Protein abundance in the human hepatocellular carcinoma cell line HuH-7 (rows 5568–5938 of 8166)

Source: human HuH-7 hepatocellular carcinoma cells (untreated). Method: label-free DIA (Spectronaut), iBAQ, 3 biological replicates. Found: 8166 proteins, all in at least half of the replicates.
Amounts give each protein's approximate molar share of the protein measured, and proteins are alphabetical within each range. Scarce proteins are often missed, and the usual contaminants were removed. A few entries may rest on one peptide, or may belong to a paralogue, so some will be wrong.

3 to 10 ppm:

• ADAM17
• AFM
• ATG9A
• C1GALT1
• CASP2
• CDK8
• CENATAC
• CHCHD5
• DDX31
• DNAJC25
• EEF1AKMT2
• ELL
• FAM118B
• FCHSD2
• HRAS
• HSPA1L
• IFT74
• IPO8
• KIAA0930
• KIF5C
• LYSMD1
• MBOAT7
• MED31
• MSH3
• MTFMT
• MTMR14
• MTO1
• NANP
• NKAPD1
• NOM1
• PLCD1
• PRKD3
• R3HCC1
• RAD51C
• RAD9A
• RAI1
• SEC16B
• SGMS1
• SLC12A7
• SLC25A16
• SLC25A32
• SLC44A1
• SLMAP
• SMARCAL1
• TAF6L
• TDRKH
• THTPA
• TMEM181
• TOR2A
• TSC22D4
• TUT4
• WDR83
• ZCCHC4

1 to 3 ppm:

• ABHD4
• ABHD6
• ACAD10
• ACSM2B
• AGPAT4
• AMMECR1
• ANAPC10
• ANKRD17
• ANKS1A
• ANTXR1
• APH1A
• ARL14EP
• ATAD2B
• ATF7IP
• ATG13
• ATP7B
• ATRX
• ATXN3
• BCKDK
• BCL9L
• BEND3
• BGN
• BLM
• BPTF
• C2orf69
• C4BPA
• C6orf47
• C8orf34
• CA5B
• CAMLG
• CAMSAP2
• CBX4
• CCDC174
• CD44
• CD81
• CDC25C
• CDC42BPA
• CDC42EP2
• CDKN2A
• CDT1
• CENPS
• CENPT
• CEP170B
• CEP78
• CEP85
• CEP97
• CHD2
• CIC
• CKMT1A
• CMIP
• CMTM4
• CMTM8
• CNTNAP1
• COQ7
• COX15
• CPEB4
• CRB2
• CYB5R4
• CYGB
• DAB2IP
• DCAF1
• DCP1B
• DDHD2
• DHDDS
• DHRS11
• DHTKD1
• DHX34
• DOCK4
• DPH1
• DPY19L1
• DUS1L
• DUSP11
• EFHD1
• ELMO1
• ELP6
• ENTPD6
• EP300
• ERCC1
• ETNK1
• EXD2
• EXT2
• FHOD1
• FIZ1
• FKRP
• FOXO1
• FOXP4
• FRA10AC1
• FRAS1
• FYCO1
• GAB1
• GALC
• GAS2L3
• GBP1
• GCC1
• GDAP1
• GLRX2
• GMEB2
• GSE1
• GTF2H4
• HCFC2
• HHEX
• HIP1
• HIRIP3
• HLCS
• HPS6
• HSD3B7
• IGF1R
• IGFBP4
• IL16
• INAVA
• ING5
• INSR
• IRF2
• ISG20L2
• ITPK1
• JMY
• JTB
• KBTBD2
• KCTD21
• KDM5A
• KHDC4
• KIF18B
• KIF3A
• KLF16
• LAPTM4A
• LHFPL2
• LIN9
• LOXL2
• LTN1
• LZTR1
• MAGEC2
• MAGI1
• MALSU1
• MARK3
• MAU2
• ME3
• METTL15
• MEX3A
• Mgu
• MIB2
• MICALL1
• MIOS
• MIS18A
• MLYCD
• MMACHC
• MON1B
• MPDZ
• MRM1
• MRS2
• MSRB2
• MTMR10
• MTMR2
• MUL1
• MYOF
• NAA38
• NAALAD2
• NARF
• NAT1
• NCAPG2
• NCBP2AS2
• NCKAP1L
• NCOA7
• NDUFAF7
• NEK3
• NFATC2
• NFKBIA
• NFKBIE
• NFXL1
• NHSL1
• NMRAL1
• NOSTRIN
• NPM2
• NR3C1
• NRBF2
• NSD3
• NSMCE1
• NSUN6
• NUDT4B
• OBSL1
• OGFOD3
• OIP5
• OSGEPL1
• PASD1
• PAXIP1
• PCTP
• PDE4DIP
• PGS1
• PHC3
• PHF1
• PIAS4
• PLEKHG3
• PLXND1
• PNISR
• PNKD
• POTEKP
• PPCDC
• PPP2R5A
• PPP2R5B
• PPTC7
• PREPL
• PRKD2
• PRKY
• PTGFRN
• PTP4A2
• PTPMT1
• PTPN9
• PTPRD
• PTPRM
• PUS3
• RAB28
• RAB3IL1
• RAD51
• RALGAPB
• RALGPS2
• RASSF3
• RBM45
• RELN
• RHBDD2
• RIN1
• RIPK4
• RMC1
• RNASEH1
• RND3
• RNF170
• RNF213
• RPP40
• RPUSD2
• RREB1
• RSBN1
• SBNO2
• SCYL3
• SEPSECS
• SEPTIN6
• SERPINE2
• SETD1A
• SGK3
• SH3D19
• SHKBP1
• SHROOM2
• SKA1
• SLC12A9
• SLC26A6
• SLC29A3
• SLC35D2
• SLC43A1
• SLC46A1
• SLC7A2
• SMAD5
• SMG1
• SMG7
• SMIM28
• SMYD4
• SNAPC5
• SNIP1
• SPAG1
• SPATA33
• SPINT1
• SPPL2B
• STEAP3
• STIL
• SULT1C2
• SUV39H1
• SVIL
• SYNGR1
• TAB2
• TAF5L
• TAGLN3
• TANK
• TBC1D10B
• TBC1D7
• TDG
• TDP1
• TEDC1
• TIMM8A
• TK2
• TLK1
• TMEM179B
• TMEM201
• TMEM222
• TMEM254
• TMEM259
• TMEM38B
• TMEM50B
• TMEM59
• TNFRSF10B
• TNFRSF12A
• TONSL
• TOP3A
• TRAPPC6A
• TRPT1
• TRUB2
• TSC2
• TSPAN9
• TSTD1
• TTC13
• TTC17
• TTF1
• TVP23B
• TYK2
• UBAC1
• UBOX5
• UBR2
• UCK1
• UHRF2
• URB1
• USF1
• VKORC1
• VPS50
• WRN
• XRN1
• ZBED1
• ZCCHC9
• ZFHX3
• ZFTRAF1
• ZMYM4
• ZMYND11
• ZNF93
• ZWILCH